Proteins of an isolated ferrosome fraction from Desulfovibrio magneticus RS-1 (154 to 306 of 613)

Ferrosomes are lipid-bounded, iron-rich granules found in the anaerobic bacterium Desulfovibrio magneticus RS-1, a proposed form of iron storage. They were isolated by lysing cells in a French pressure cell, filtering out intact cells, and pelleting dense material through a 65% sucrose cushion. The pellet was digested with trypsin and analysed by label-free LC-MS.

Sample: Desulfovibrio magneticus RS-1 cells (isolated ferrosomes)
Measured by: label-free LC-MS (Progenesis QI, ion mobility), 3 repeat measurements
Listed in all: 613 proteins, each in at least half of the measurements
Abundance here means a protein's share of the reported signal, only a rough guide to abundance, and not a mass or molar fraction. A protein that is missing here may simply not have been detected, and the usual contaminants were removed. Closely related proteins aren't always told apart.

| gene or accession | protein name | amount (%) |
| --- | --- | --- |
| VIMSS7647121 | DMR_01890 dehydrogenase (RefSeq) | 0.11 |
| VIMSS7648723 | DMR_17750 hypothetical protein (RefSeq) | 0.11 |
| VIMSS7651418 | nrdG ribonucleoside-triphosphate reductase activating enzyme (RefSeq) | 0.11 |
| VIMSS7649795 | DMR_28360 hypothetical protein (RefSeq) | 0.11 |
| VIMSS7648716 | ctpA carboxy-terminal-processing protease precursor (RefSeq) | 0.11 |
| VIMSS7650838 | DMR_38550 outer membrane chaperone Skp (OmpH) family protein (RefSeq) | 0.11 |
| VIMSS7647534 | DMR_05980 aldehyde oxidoreductase (RefSeq) | 0.11 |
| VIMSS7647365 | DMR_04290 hypothetical protein (RefSeq) | 0.1 |
| VIMSS7647486 | DMR_05500 methyl-accepting chemotaxis protein (RefSeq) | 0.1 |
| VIMSS7647296 | DMR_03600 sulfite reductase alpha subunit (RefSeq) | 0.1 |
| VIMSS7651462 | DMR_44770 hypothetical protein (RefSeq) | 0.1 |
| VIMSS7649538 | ppaC manganese-dependent inorganic pyrophosphatase (RefSeq) | 0.1 |
| VIMSS7648740 | DMR_17910 hypothetical protein (RefSeq) | 0.1 |
| VIMSS7647114 | DMR_01820 hypothetical protein (RefSeq) | 0.099 |
| VIMSS7648157 | rpsG 30S ribosomal protein S7 (RefSeq) | 0.099 |
| VIMSS7648543 | leuC 3-isopropylmalate dehydratase large subunit (RefSeq) | 0.097 |
| VIMSS7649928 | DMR_29620 methyl-accepting chemotaxis protein (RefSeq) | 0.097 |
| VIMSS7648609 | DMR_16610 hypothetical protein (RefSeq) | 0.093 |
| VIMSS7648947 | DMR_19950 methyl-accepting chemotaxis protein (RefSeq) | 0.091 |
| VIMSS7650563 | DMR_35870 rubredoxin-oxygen oxidoreductase (RefSeq) | 0.09 |
| VIMSS7650768 | DMR_37860 methyl-accepting chemotaxis protein (RefSeq) | 0.09 |
| VIMSS7650086 | rplA 50S ribosomal protein L1 (RefSeq) | 0.085 |
| VIMSS7648107 | eno enolase (RefSeq) | 0.084 |
| VIMSS7647726 | DMR_07880 hypothetical protein (RefSeq) | 0.084 |
| VIMSS7649084 | DMR_21310 hypothetical membrane protein (RefSeq) | 0.083 |
| VIMSS7650405 | ttdA L-tartrate dehydratase alpha subunit (RefSeq) | 0.083 |
| VIMSS7648613 | feoB ferrous iron transport protein B (RefSeq) | 0.083 |
| VIMSS7651530 | DMR_45440 hypothetical protein (RefSeq) | 0.081 |
| VIMSS7647329 | DMR_03930 hypothetical protein (RefSeq) | 0.081 |
| VIMSS7648166 | rplV 50S ribosomal protein L22 (RefSeq) | 0.08 |
| VIMSS7651342 | DMR_43570 methyl-accepting chemotaxis protein (RefSeq) | 0.077 |
| VIMSS7647522 | DMR_05860 ABC transporter substrate binding protein precursor (RefSeq) | 0.077 |
| VIMSS7649155 | DMR_22010 aminotransferase (RefSeq) | 0.077 |
| VIMSS7649138 | ilvC ketol-acid reductoisomerase (RefSeq) | 0.076 |
| VIMSS7648807 | DMR_18570 hypothetical protein (RefSeq) | 0.075 |
| VIMSS7647786 | rbr rubrerythrin (RefSeq) | 0.074 |
| VIMSS7650775 | tsf elongation factor Ts (RefSeq) | 0.074 |
| VIMSS7651272 | kbl 2-amino-3-ketobutyrate coenzyme A (RefSeq) | 0.074 |
| VIMSS7651377 | DMR_43920 putative molybdenum storage protein (RefSeq) | 0.074 |
| VIMSS7649017 |  | 0.074 |
| VIMSS7649764 | DMR_28050 efflux system protein (RefSeq) | 0.073 |
| VIMSS7648564 | DMR_16200 methyl-accepting chemotaxis protein (RefSeq) | 0.072 |
| VIMSS7651190 | metK S-adenosylmethionine synthetase (RefSeq) | 0.071 |
| VIMSS7650473 | merA putative mercuric reductase (RefSeq) | 0.069 |
| VIMSS7649195 | guaB inosine-5'-monophosphate dehydrogenase (RefSeq) | 0.069 |
| VIMSS7648160 | rpsJ 30S ribosomal protein S10 (RefSeq) | 0.068 |
| VIMSS7648187 | rpoA DNA-directed RNA polymerase alpha subunit (RefSeq) | 0.067 |
| VIMSS7649382 | DMR_24250 hypothetical protein (RefSeq) | 0.066 |
| VIMSS7648932 | DMR_19800 putative rubrerythrin (RefSeq) | 0.066 |
| VIMSS7649186 | secD protein-export membrane protein SecD (RefSeq) | 0.066 |
| VIMSS7649737 | nuoD NADH-quinone oxidoreductase chain D (RefSeq) | 0.065 |
| VIMSS7647159 |  | 0.065 |
| VIMSS7647286 | DMR_03500 putative flavodoxin (RefSeq) | 0.064 |
| VIMSS7650084 | rplL 50S ribosomal protein L7/L12 (RefSeq) | 0.064 |
| VIMSS7649177 | DMR_22220 hypothetical protein (RefSeq) | 0.063 |
| VIMSS7649607 | DMR_26480 putative 30S ribosomal protein S1 (RefSeq) | 0.062 |
| VIMSS7649386 | DMR_24290 deoxyhypusine synthase-like protein (RefSeq) | 0.061 |
| VIMSS7647806 | DMR_08670 ROSMUCR family transcriptional regulator (RefSeq) | 0.059 |
| VIMSS7648919 | acs putative acetyl-coenzyme A synthetase (RefSeq) | 0.058 |
| VIMSS7650732 | purT phosphoribosylglycinamide formyltransferase (RefSeq) | 0.057 |
| VIMSS7648177 | rplR 50S ribosomal protein L18 (RefSeq) | 0.057 |
| VIMSS7647396 | ribH 6,7-dimethyl-8-ribityllumazine synthase (RefSeq) | 0.057 |
| VIMSS7648610 | DMR_16620 hypothetical protein (RefSeq) | 0.056 |
| VIMSS7650981 | fabF 3-oxoacyl-[acyl-carrier-protein] synthase II (RefSeq) | 0.056 |
| VIMSS7649743 | DMR_27840 putative oxidoreductase (RefSeq) | 0.056 |
| VIMSS7650113 | DMR_31410 initiation factor 2B related family protein (RefSeq) | 0.055 |
| VIMSS7649370 | DMR_24130 putative methyl-accepting chemotaxis protein (RefSeq) | 0.055 |
| VIMSS7650820 | hslU ATP-dependent hsl protease ATP-binding subunit HslU (RefSeq) | 0.054 |
| VIMSS7646899 | DMR_p1_00340 epimerase/dehydratase (RefSeq) | 0.053 |
| VIMSS7648873 | gap glyceraldehyde-3-phosphate dehydrogenase (RefSeq) | 0.053 |
| VIMSS7648560 | DMR_16160 hypothetical membrane protein (RefSeq) | 0.052 |
| VIMSS7649527 | gtaB UTP--glucose-1-phosphate uridylyltransferase (RefSeq) | 0.052 |
| VIMSS7647368 | DMR_04320 methyl-accepting chemotaxis protein (RefSeq) | 0.051 |
| VIMSS7648608 | DMR_16600 putative phosphatase (RefSeq) | 0.051 |
| VIMSS7648544 | leuD 3-isopropylmalate dehydratase small subunit (RefSeq) | 0.051 |
| VIMSS7650953 | rplU 50S ribosomal protein L21 (RefSeq) | 0.051 |
| VIMSS7649907 | rplY 50S ribosomal protein L25 (RefSeq) | 0.051 |
| VIMSS7648957 | DMR_20050 iron-sulfur binding protein (RefSeq) | 0.05 |
| VIMSS7650796 | DMR_38140 NAD-dependent epimerase/dehydratase family protein (RefSeq) | 0.05 |
| VIMSS7648735 | DMR_17860 putative universal stress protein (RefSeq) | 0.05 |
| VIMSS7649108 | DMR_21550 hypothetical protein (RefSeq) | 0.049 |
| VIMSS7649298 | DMR_23420 SufBD family protein (RefSeq) | 0.049 |
| VIMSS7649019 | rpsU 30S ribosomal protein S21 (RefSeq) | 0.048 |
| VIMSS7649038 | glyS glycyl-tRNA synthetase beta chain (RefSeq) | 0.048 |
| VIMSS7648726 | DMR_17780 hypothetical protein (RefSeq) | 0.047 |
| VIMSS7648172 | rplX 50S ribosomal protein L24 (RefSeq) | 0.047 |
| VIMSS7650132 | nusA transcription elongation protein NusA (RefSeq) | 0.046 |
| VIMSS7648175 | rpsH 30S ribosomal protein S8 (RefSeq) | 0.046 |
| VIMSS7651295 | DMR_43100 peptidase M16C family protein (RefSeq) | 0.045 |
| VIMSS7650885 | DMR_39020 putative aconitate hydratase (RefSeq) | 0.045 |
| VIMSS7651392 | DMR_44070 uroporphyrin-III C-methyltransferase/uroporphyrinogen-III synthase family protein (RefSeq) | 0.044 |
| VIMSS7649194 | guaA GMP synthase (RefSeq) | 0.044 |
| VIMSS7649663 | rpsF 30S ribosomal protein S6 (RefSeq) | 0.044 |
| VIMSS7647298 | DMR_03620 putative Dsr related protein (RefSeq) | 0.044 |
| VIMSS7650561 | DMR_35850 methyl-accepting chemotaxis protein (RefSeq) | 0.044 |
| VIMSS7650877 | DMR_38940 hypothetical protein (RefSeq) | 0.043 |
| VIMSS7649820 | rmlB dTDP-glucose 4,6-dehydratase (RefSeq) | 0.043 |
| VIMSS7647597 | hgdB (R)-2-hydroxyglutaryl-CoA dehydratase beta-subunit (RefSeq) | 0.043 |
| VIMSS7648239 | DMR_12980 putative methyltransferase (RefSeq) | 0.043 |
| VIMSS7648668 | DMR_17200 LemA family protein (RefSeq) | 0.043 |
| VIMSS7650871 | DMR_38880 putative phosphate binding protein (RefSeq) | 0.043 |
| VIMSS7649073 | DMR_21200 carbonic anhydrase (RefSeq) | 0.043 |
| VIMSS7650974 | rpmB 50S ribosomal protein L28 (RefSeq) | 0.042 |
| VIMSS7650410 | DMR_34350 hypothetical protein (RefSeq) | 0.042 |
| VIMSS7650559 | purL phosphoribosylformylglycinamidine synthase (RefSeq) | 0.042 |
| VIMSS7649633 | DMR_26740 hypothetical protein (RefSeq) | 0.042 |
| VIMSS7650773 | frr ribosome recycling factor (RefSeq) | 0.042 |
| VIMSS7650087 | rplK 50S ribosomal protein L11 (RefSeq) | 0.042 |
| VIMSS7651207 | DMR_42220 putative universal stress protein (RefSeq) | 0.042 |
| VIMSS7647180 | DMR_02480 Fe hydrogenase (RefSeq) | 0.042 |
| VIMSS7651467 | DMR_44820 amino acid ABC transporter substrate binding protein precursor (RefSeq) | 0.042 |
| VIMSS7648029 | DMR_10880 hypothetical protein (RefSeq) | 0.041 |
| VIMSS7650484 | DMR_35080 hypothetical protein (RefSeq) | 0.041 |
| VIMSS7650801 | DMR_38190 NAD-dependent epimerase/dehydratase family protein (RefSeq) | 0.041 |
| VIMSS7648583 | adk adenylate kinase (RefSeq) | 0.041 |
| VIMSS7648165 | rpsS 30S ribosomal protein S19 (RefSeq) | 0.04 |
| VIMSS7649668 | hflK putative HflK protein (RefSeq) | 0.04 |
| VIMSS7647480 | DMR_05440 hypothetical protein (RefSeq) | 0.039 |
| VIMSS7650639 | DMR_36610 hypothetical protein (RefSeq) | 0.039 |
| VIMSS7647108 | DMR_01760 hypothetical protein (RefSeq) | 0.038 |
| VIMSS7647259 | purH putative phosphoribosylaminoimidazolecarboxamide formyltransferase (RefSeq) | 0.038 |
| VIMSS7648085 | htpG chaperone protein HtpG (RefSeq) | 0.037 |
| VIMSS7651257 | DMR_42720 hypothetical protein (RefSeq) | 0.037 |
| VIMSS7647509 | ttdA L-tartrate dehydratase alpha subunit (RefSeq) | 0.037 |
| VIMSS7650555 | DMR_35790 UDP-glucose/GDP-mannose dehydrogenase family protein (RefSeq) | 0.036 |
| VIMSS7648479 | rplM 50S ribosomal protein L13 (RefSeq) | 0.036 |
| VIMSS7648624 | DMR_16760 methyl-accepting chemotaxis protein (RefSeq) | 0.036 |
| VIMSS7647252 | DMR_03200 basic membrane lipoprotein family protein (RefSeq) | 0.036 |
| VIMSS7647209 | DMR_02770 Ech hydrogenase subunit EchE (RefSeq) | 0.035 |
| VIMSS7649699 | DMR_27400 methyl-accepting chemotaxis protein (RefSeq) | 0.035 |
| VIMSS7650979 | fabG 3-oxoacyl-[acyl-carrier-protein] reductase (RefSeq) | 0.035 |
| VIMSS7650152 | gcvPB glycine dehydrogenase [decarboxylating] subunit 2 (RefSeq) | 0.035 |
| VIMSS7649145 | hypB hydrogenase nickel incorporation protein HypB (RefSeq) | 0.035 |
| VIMSS7651223 | DMR_42380 hypothetical protein (RefSeq) | 0.034 |
| VIMSS7647478 | qmoB quinone-interacting membrane-bound oxidoreductase complex subunit B (RefSeq) | 0.034 |
| VIMSS7647935 | DMR_09950 hypothetical protein (RefSeq) | 0.034 |
| VIMSS7649781 | icd isocitrate dehydrogenase (RefSeq) | 0.034 |
| VIMSS7648830 | korC 2-oxoglutarate synthase subunit KorC (RefSeq) | 0.034 |
| VIMSS7648478 | rpsI 30S ribosomal protein S9 (RefSeq) | 0.033 |
| VIMSS7647547 | glnA glutamine synthetase type I (RefSeq) | 0.033 |
| VIMSS7647177 | DMR_02450 respiratory-chain NADH dehydrogenase 24 kDa subunit family protein (RefSeq) | 0.033 |
| VIMSS7648102 | DMR_11610 RNA-binding protein (RefSeq) | 0.032 |
| VIMSS7649609 | DMR_26500 putative methyl-accepting chemotaxis protein (RefSeq) | 0.032 |
| VIMSS7647943 | DMR_10030 methyl-accepting chemotaxis protein (RefSeq) | 0.031 |
| VIMSS7649061 | tkt transketolase (RefSeq) | 0.031 |
| VIMSS7651349 | DMR_43640 hypothetical protein (RefSeq) | 0.03 |
| VIMSS7648184 | rpsM 30S ribosomal protein S13 (RefSeq) | 0.03 |
| VIMSS7647143 | wrbA flavoprotein WrbA (RefSeq) | 0.03 |
| VIMSS7648605 | DMR_16570 aldo/keto reductase family protein (RefSeq) | 0.03 |
| VIMSS7650846 | DMR_38630 iron-sulfur binding protein (RefSeq) | 0.029 |
| VIMSS7650450 | DMR_34740 aminotransferase (RefSeq) | 0.029 |
| VIMSS7647179 | nuoF NADH-quinone oxidoreductase chain F (RefSeq) | 0.029 |
| VIMSS7648780 | pgk phosphoglycerate kinase (RefSeq) | 0.029 |